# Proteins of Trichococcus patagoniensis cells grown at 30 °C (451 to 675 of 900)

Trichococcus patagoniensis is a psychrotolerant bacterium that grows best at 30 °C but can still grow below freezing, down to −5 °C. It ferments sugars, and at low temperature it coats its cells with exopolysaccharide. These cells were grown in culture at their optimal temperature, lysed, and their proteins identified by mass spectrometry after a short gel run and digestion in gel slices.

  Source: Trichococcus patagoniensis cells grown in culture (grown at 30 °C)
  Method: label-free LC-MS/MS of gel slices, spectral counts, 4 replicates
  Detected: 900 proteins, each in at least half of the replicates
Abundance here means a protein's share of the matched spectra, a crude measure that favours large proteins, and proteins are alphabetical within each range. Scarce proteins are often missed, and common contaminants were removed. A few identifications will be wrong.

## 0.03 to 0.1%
C8U37_101125 (RNA-binding protein YlmH) [A0A2T5IR63]; C8U37_101154 (Cell shape-determining protein MreC) [A0A2T5IR64]; C8U37_101250 (V/A-type H+-transporting ATPase subunit K) [A0A2T5IRF5]; C8U37_10130 (CBS domain containing-hemolysin-like protein) [A0A2T5IQU8]; C8U37_10170 (lipoate--protein ligase) [A0A2T5IQX7]; C8U37_10175 (Oligopeptidase F) [A0A2T5IR12]; C8U37_102142 (LytR family transcriptional attenuator) [A0A2T5IQE7]; C8U37_102146 (Glycosyltransferase involved in cell wall biosynthesis) [A0A2T5IQE9]; C8U37_102147 (Uncharacterized protein) [A0A2T5IQE3]; C8U37_102174 (Cof subfamily protein (Haloacid dehalogenase superfamily)/HAD superfamily hydrolase (TIGR01484 family)) [A0A2T5IQH3]; C8U37_10234 (Exopolysaccharide biosynthesis polyprenyl glycosylphosphotransferase) [A0A2T5IQ32]; C8U37_1024 (CoA-disulfide reductase) [A0A2T5IQ00]; C8U37_103109 (Citrate lyase subunit beta) [A0A2T5IPH3]; C8U37_103190 (ATP-binding cassette subfamily B protein) [A0A2T5IPP5]; C8U37_10336 (Cysteine synthase) [A0A2T5IP97]; C8U37_10339 (Hypoxanthine phosphoribosyltransferase) [A0A2T5IP94]; C8U37_10356 (Zinc transport system substrate-binding protein) [A0A2T5IPC5]; C8U37_104100 (Carbohydrate ABC transporter substrate-binding protein (CUT1 family)) [A0A2T5INT0]; C8U37_105174 (Putative phosphoglycerate mutase) [A0A2T5IN77]; C8U37_10538 (Agmatinase) [A0A2T5IMV2]; C8U37_10541 (CvpA family protein) [A0A2T5IMU3]; C8U37_106105 (Amino acid/amide ABC transporter ATP-binding protein 2 (HAAT family)) [A0A2T5IMB4]; C8U37_106148 (Phosphate-binding protein) [A0A2T5IMM3]; C8U37_106149 (Phosphate-specific transport system accessory protein PhoU) [A0A2T5IMH4]; C8U37_10711 (Cell elongation-specific peptidoglycan D,D-transpeptidase) [A0A2T5ILE0]; C8U37_10730 (Nucleoside ABC transporter membrane protein) [A0A2T5ILH5].
C8U37_10811 (Carboxyl-terminal processing protease) [A0A2T5IKU0]; C8U37_10814 (Ribosome biogenesis GTPase A) [A0A2T5IKU9]; C8U37_10828 (Pyruvate formate-lyase-activating enzyme) [A0A2T5IKW2]; C8U37_10880 (Transcriptional regulatory protein LevR) [A0A2T5IL34]; C8U37_10918 (ATP-binding cassette subfamily B protein) [A0A2T5IK98]; C8U37_10935 (PhoH-like protein) [A0A2T5IKD5]; C8U37_11010 (Vitamin B12-dependent ribonucleotide reductase) [A0A2T5IJT7]; C8U37_11043 (Diketogulonate reductase-like aldo/keto reductase) [A0A2T5IJY5]; C8U37_11149 (DNA-binding transcriptional regulator LsrR (DeoR family)) [A0A2T5IJE7]; C8U37_11151 (PTS system glucitol/sorbitol-specific IIC component) [A0A2T5IJG2]; C8U37_11191 (Putative oxidoreductase) [A0A2T5IJK2]; C8U37_112110 (Uncharacterized protein YutD) [A0A2T5IJ31]; C8U37_112111 (4-nitrophenyl phosphatase) [A0A2T5IJ70]; C8U37_11261 (DeoR family transcriptional regulator) [A0A2T5IJ15]; C8U37_1136 (DNA-binding response OmpR family regulator) [A0A2T5IID4]; C8U37_11363 (Cyclic-di-AMP phosphodiesterase) [A0A2T5IIK3]; C8U37_11454 (Oligopeptidase F) [A0A2T5IHP8]; C8U37_11466 (site-specific DNA-methyltransferase (adenine-specific)) [A0A2T5IHK9]; C8U37_11658 (6-phospho-beta-glucosidase) [A0A2T5IFV2]; C8U37_11721 (D-methionine transport system ATP-binding protein) [A0A2T5IF30]; C8U37_12037 (ATP phosphoribosyltransferase regulatory subunit) [A0A2T5IDA1]; C8U37_12049 (RpiR family transcriptional regulator) [A0A2T5IDC1]; C8U37_12139 (Glycerol operon regulatory protein) [A0A2T5ICQ7]; C8U37_12317 (Cof subfamily protein (Haloacid dehalogenase superfamily)/HAD superfamily hydrolase (TIGR01484 family)) [A0A2T5IBP5]; C8U37_1243 (DNA helicase RecQ) [A0A2T5IB84]; C8U37_1295 (Acyl-CoA hydrolase) [A0A2T5I952].
C8U37_1303 (Aryl-alcohol dehydrogenase-like predicted oxidoreductase) [A0A2T5I8X1]; C8U37_1339 (Protein translocase subunit yajC) [A0A2T5I810]; coaBC (Coenzyme A biosynthesis bifunctional protein CoaBC) [A0A2T5IL40]; cysS (Cysteine--tRNA ligase) [A0A2T5IJH0]; dapA (4-hydroxy-tetrahydrodipicolinate synthase) [A0A2T5IHH5]; engB (Probable GTP-binding protein EngB) [A0A2T5ILL3]; fbp (Fructose-1,6-bisphosphatase class 3) [A0A2T5IN67]; hisB (Imidazoleglycerol-phosphate dehydratase) [A0A2T5ID97]; hpf (Ribosome hibernation promoting factor) [A0A2T5IMJ6]; ilvA (L-threonine dehydratase) [A0A2T5IKX1]; ligA (DNA ligase) [A0A2T5IMC0]; mnmA (tRNA-specific 2-thiouridylase MnmA) [A0A2T5IR89]; mnmE (tRNA modification GTPase MnmE) [A0A2T5IIH8]; mtnN (5'-methylthioadenosine/S-adenosylhomocysteine nucleosidase) [A0A2T5IR48]; murA (UDP-N-acetylglucosamine 1-carboxyvinyltransferase) [A0A2T5IN66]; mutS2 (Endonuclease MutS2) [A0A2T5IKL5]; nfo (Probable endonuclease 4) [A0A2T5IKC3]; parC (DNA topoisomerase 4 subunit A) [A0A2T5IKW7]; parE (DNA topoisomerase 4 subunit B) [A0A2T5IKV5]; pepT (Peptidase T) [A0A2T5ILM0]; pyrF (Orotidine 5'-phosphate decarboxylase) [A0A2T5IL24]; queA (S-adenosylmethionine:tRNA ribosyltransferase-isomerase) [A0A2T5ILH0]; rplY (Large ribosomal subunit protein bL25) [A0A2T5IE17]; rpmG (Large ribosomal subunit protein bL33) [A0A2T5ILD9]; rpsF (Small ribosomal subunit protein bS6) [A0A2T5IIK8]; rpsT (Small ribosomal subunit protein bS20) [A0A2T5IRE7].
rsmA (Ribosomal RNA small subunit methyltransferase A) [A0A2T5IPB5]; thiI (Probable tRNA sulfurtransferase) [A0A2T5IR58]; trmFO (Methylenetetrahydrofolate--tRNA-(uracil-5-)-methyltransferase TrmFO) [A0A2T5IKV3]; truB (tRNA pseudouridine synthase B) [A0A2T5ILR4]; whiA (Probable cell division protein WhiA) [A0A2T5IMF3]; xseA (Exodeoxyribonuclease 7 large subunit) [A0A2T5IKH0].

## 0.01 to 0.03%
argC (N-acetyl-gamma-glutamyl-phosphate reductase) [A0A2T5IIP9]; aroA (3-phosphoshikimate 1-carboxyvinyltransferase) [A0A2T5IN57]; C8U37_101107 (Aspartate racemase) [A0A2T5IR19]; C8U37_101122 (Pyridoxal phosphate homeostasis protein) [A0A2T5IR39]; C8U37_101149 (Dihydrofolate synthase/folylpolyglutamate synthase) [A0A2T5IR60]; C8U37_101150 (HAD superfamily hydrolase (TIGR01509 family)/HAD superfamily hydrolase (TIGR01549 family)) [A0A2T5IR54]; C8U37_101166 (Nucleotide-binding universal stress UspA family protein) [A0A2T5IR85]; C8U37_101173 (Putative enzyme in amino acid metabolism) [A0A2T5IR93]; C8U37_101263 (non-specific serine/threonine protein kinase) [A0A2T5IRH8]; C8U37_10140 (ABC-2 type transport system ATP-binding protein) [A0A2T5IQV8]; C8U37_10141 (ABC-2 type transport system permease protein) [A0A2T5IQU4]; C8U37_10145 (Glutamyl aminopeptidase) [A0A2T5IQW5]; C8U37_10156 (Replicative DNA helicase loader DnaI) [A0A2T5IQW9]; C8U37_10167 (Putative aminopeptidase FrvX) [A0A2T5IQY4]; C8U37_10180 (Phosphoglycerate dehydrogenase-like enzyme) [A0A2T5IQY6]; C8U37_102104 (Type IV pilus assembly protein PilB) [A0A2T5IQA5]; C8U37_102109 (Type IV pilus assembly protein PilM) [A0A2T5IQB4]; C8U37_102111 (Type IV pilus assembly protein PilO) [A0A2T5IQA6]; C8U37_102130 (non-specific protein-tyrosine kinase) [A0A2T5IQC1]; C8U37_102140 (Glycosyl transferase-like sugar-binding protein) [A0A2T5IQC9]; C8U37_102145 (Glycosyltransferase involved in cell wall biosynthesis) [A0A2T5IQE4]; C8U37_102151 (Zn/Cd-binding protein ZinT) [A0A2T5IQG2]; C8U37_102175 (Uncharacterized membrane protein YgaE (UPF0421/DUF939 family)) [A0A2T5IQH2]; C8U37_10237 (Glycosyltransferase involved in cell wall biosynthesis) [A0A2T5IQ29]; C8U37_10254 (UTP--glucose-1-phosphate uridylyltransferase) [A0A2T5IQ49]; C8U37_10282 (SEC-C motif-containing protein) [A0A2T5IQ90].
C8U37_103120 (histidine kinase) [A0A2T5IPI2]; C8U37_103134 (Zn-dependent protease) [A0A2T5IPL0]; C8U37_103146 (Uracil permease) [A0A2T5IPP9]; C8U37_103152 (Collagenase-like PrtC family protease) [A0A2T5IPL4]; C8U37_103172 (ATP-binding cassette subfamily B protein) [A0A2T5IPN1]; C8U37_103184 (Phosphate:Na+ symporter) [A0A2T5IPQ2]; C8U37_103189 (ATP-binding cassette subfamily B protein) [A0A2T5IPT7]; C8U37_10390 (Pyruvate kinase) [A0A2T5IPF3]; C8U37_104131 (L-lactate dehydrogenase) [A0A2T5INU9]; C8U37_10426 (S-(hydroxymethyl)glutathione dehydrogenase) [A0A2T5INK7]; C8U37_10492 (6-phospho-beta-glucosidase) [A0A2T5INP3]; C8U37_105160 (Central glycolytic genes regulator) [A0A2T5IN62]; C8U37_10519 (Pyrimidine-nucleoside phosphorylase) [A0A2T5IMU0]; C8U37_10580 (Pyruvate, phosphate dikinase) [A0A2T5IMY6]; C8U37_10587 (IclR family transcriptional regulator) [A0A2T5IN09]; C8U37_106106 (Amino acid/amide ABC transporter ATP-binding protein 1 (HAAT family)) [A0A2T5IMC4]; C8U37_106115 (23S rRNA (Cytosine1962-C5)-methyltransferase) [A0A2T5IMC5]; C8U37_106125 (Quaternary amine transport ATP-binding protein) [A0A2T5IMD6]; C8U37_106139 (Phage shock protein C (PspC) family protein) [A0A2T5IMG1]; C8U37_10633 (Uncharacterized protein) [A0A2T5IM53]; C8U37_10731 (Nucleoside ABC transporter membrane protein) [A0A2T5ILF9]; C8U37_10732 (Putative Zn-dependent peptidase) [A0A2T5ILG3]; C8U37_10763 (Two-component system response regulator ResD) [A0A2T5ILJ6]; C8U37_1077 (Putative hemin import ATP-binding protein HrtA) [A0A2T5ILH9]; C8U37_10770 (LysM repeat protein) [A0A2T5ILI9]; C8U37_1079 (DhaL domain-containing protein) [A0A2T5ILD7].
C8U37_108119 (Diaminopimelate decarboxylase) [A0A2T5IL51]; C8U37_10870 (Type I restriction enzyme endonuclease subunit) [A0A2T5IL25]; C8U37_10871 (DGQHR domain-containing protein) [A0A2T5IL02]; C8U37_10885 (PTS system mannose-specific IIB component) [A0A2T5IL17]; C8U37_10890 (Pseudouridine synthase) [A0A2T5IL43]; C8U37_10911 (Isoprenyl transferase) [A0A2T5IKA1]; C8U37_109116 (Xaa-Pro aminopeptidase) [A0A2T5IKK4]; C8U37_109120 (CBS domain protein) [A0A2T5IKK1]; C8U37_109137 (TrmH family RNA methyltransferase) [A0A2T5IKM4]; C8U37_10916 (SNF2 family DNA or RNA helicase) [A0A2T5IKA2]; C8U37_10920 (UPF0154 protein C8U37_10920) [A0A2T5IKA3]; C8U37_10946 (GTP diphosphokinase) [A0A2T5IKE5]; C8U37_1095 (YlxR domain-containing protein) [A0A2T5IKA5]; C8U37_10989 (DNA repair protein RecN) [A0A2T5IKI4]; C8U37_11022 (RpiR family transcriptional regulator) [A0A2T5IJV9]; C8U37_11028 (Carbohydrate ABC transporter substrate-binding protein (CUT1 family)) [A0A2T5IJY1]; C8U37_11042 (Calcineurin-like phosphoesterase domain-containing protein) [A0A2T5IJX7]; C8U37_111100 (ABC-2 type transport system ATP-binding protein) [A0A2T5IJL6]; C8U37_11112 (PTS system IIA component (Glc family) /PTS system IIB component (Glc family) /PTS system IIC component (Glc family)) [A0A2T5IJD2]; C8U37_11131 (site-specific DNA-methyltransferase (adenine-specific)) [A0A2T5IJE4]; C8U37_11147 (Transketolase) [A0A2T5IJH5]; C8U37_112116 (Peptidyl-prolyl cis-trans isomerase) [A0A2T5IJ42]; C8U37_112117 (General stress protein 13) [A0A2T5IJ48]; C8U37_11238 (NADP-dependent 3-hydroxy acid dehydrogenase YdfG) [A0A2T5IIW0]; C8U37_1125 (Putative glutamine amidotransferase) [A0A2T5IIT3]; C8U37_11279 (6-phospho-beta-glucosidase) [A0A2T5IIZ9].
C8U37_11286 (Putative NBD/HSP70 family sugar kinase) [A0A2T5IJ11]; C8U37_11343 (Trehalose operon repressor) [A0A2T5III5]; C8U37_1142 (Energy-coupling factor transporter ATP-binding protein EcfA2) [A0A2T5IHF2]; C8U37_11423 (Phosphoserine phosphatase) [A0A2T5IHH9]; C8U37_11426 (Putative glutamine transport system permease protein) [A0A2T5IHI3]; C8U37_11430 (AP2 domain-containing protein) [A0A2T5IHI1]; C8U37_11457 (Amino acid ABC transporter membrane protein (PAAT family)) [A0A2T5IHL1]; C8U37_11529 (L-ascorbate 6-phosphate lactonase) [A0A2T5IGN2]; C8U37_11530 (DeoR family transcriptional regulator) [A0A2T5IGK1]; C8U37_11659 (6-phospho-beta-glucosidase) [A0A2T5IFU4]; C8U37_11742 (Uncharacterized protein) [A0A2T5IF50]; C8U37_11750 (Glyoxylase-like metal-dependent hydrolase (Beta-lactamase superfamily II)) [A0A2T5IF67]; C8U37_11755 (Putative peptidoglycan binding protein) [A0A2T5IF40]; C8U37_11757 (histidine kinase) [A0A2T5IF41]; C8U37_11844 (Trk system potassium uptake protein TrkA) [A0A2T5IEH2]; C8U37_12040 (Histidinol phosphate aminotransferase) [A0A2T5ID98]; C8U37_12048 (Uncharacterized protein) [A0A2T5IDB9]; C8U37_12051 (Permease IIC component) [A0A2T5IDA7]; C8U37_1211 (L-glyceraldehyde 3-phosphate reductase) [A0A2T5ICM1]; C8U37_12142 (Glucosamine-6-phosphate deaminase) [A0A2T5ICR2]; C8U37_12314 (Amino acid ABC transporter ATP-binding protein (PAAT family)) [A0A2T5IBQ3]; C8U37_12321 (Ribonucleoside-diphosphate reductase) [A0A2T5IBP2]; C8U37_12334 (RimJ/RimL family protein N-acetyltransferase) [A0A2T5IBS1]; C8U37_12429 (Uncharacterized protein) [A0A2T5IBB8]; C8U37_1256 (Copper-exporting P-type ATPase) [A0A2T5IAT8]; C8U37_12715 (Pseudouridine synthase) [A0A2T5I9Y5].
C8U37_12911 (UPF0291 protein C8U37_12911) [A0A2T5I954]; C8U37_12915 (LacI family transcriptional regulator) [A0A2T5I961]; C8U37_12917 (tRNA threonylcarbamoyladenosine biosynthesis protein TsaB) [A0A2T5I990]; cas9 (CRISPR-associated endonuclease Cas9) [A0A2T5IHJ9]; dbpA (ATP-dependent RNA helicase DbpA) [A0A2T5IB93]; deoB (Phosphopentomutase) [A0A2T5ILM8]; deoC (Deoxyribose-phosphate aldolase) [A0A2T5IKD9]; ecfT (Energy-coupling factor transporter transmembrane protein EcfT) [A0A2T5IHJ6]; gmk (Guanylate kinase) [A0A2T5IRI4]; greA (Transcription elongation factor GreA) [A0A2T5IR97]; grpE (Protein GrpE) [A0A2T5ILN4]; hslV (ATP-dependent protease subunit HslV) [A0A2T5IKX3]; ilvD (Dihydroxy-acid dehydratase) [A0A2T5IEG6]; map (Methionine aminopeptidase) [A0A2T5IQC2]; miaA (tRNA dimethylallyltransferase) [A0A2T5IKG0]; mltG (Endolytic murein transglycosylase) [A0A2T5IR95]; murB (UDP-N-acetylenolpyruvoylglucosamine reductase) [A0A2T5IMT9]; murI (Glutamate racemase) [A0A2T5IKJ9]; murT (Lipid II isoglutaminyl synthase (glutamine-hydrolyzing) subunit MurT) [A0A2T5IN84]; mutL (DNA mismatch repair protein MutL) [A0A2T5ILH6]; mutM (Formamidopyrimidine-DNA glycosylase) [A0A2T5IQX8]; mutS (DNA mismatch repair protein MutS) [A0A2T5ILG9]; ppk (Polyphosphate kinase) [A0A2T5IBN3]; pyrD (Dihydroorotate dehydrogenase) [A0A2T5IL19]; queC (7-cyano-7-deazaguanine synthase) [A0A2T5IB97]; queF (NADPH-dependent 7-cyano-7-deazaguanine reductase) [A0A2T5IBA1].
radA (DNA repair protein RadA) [A0A2T5IJI1]; rbsK (Ribokinase) [A0A2T5INJ7]; recO (DNA repair protein RecO) [A0A2T5IKA9]; rnc (Ribonuclease 3) [A0A2T5IAF0]; rnhC (Ribonuclease HIII) [A0A2T5IKL4]; rnpA (Ribonuclease P protein component) [A0A2T5IIM3]; rsmG (Ribosomal RNA small subunit methyltransferase G) [A0A2T5IID8]; tdk (Thymidine kinase) [A0A2T5IN45]; tgt (Queuine tRNA-ribosyltransferase) [A0A2T5I7Z8]; thrB (Homoserine kinase) [A0A2T5IR07]; tsaD (tRNA N6-adenosine threonylcarbamoyltransferase) [A0A2T5I981].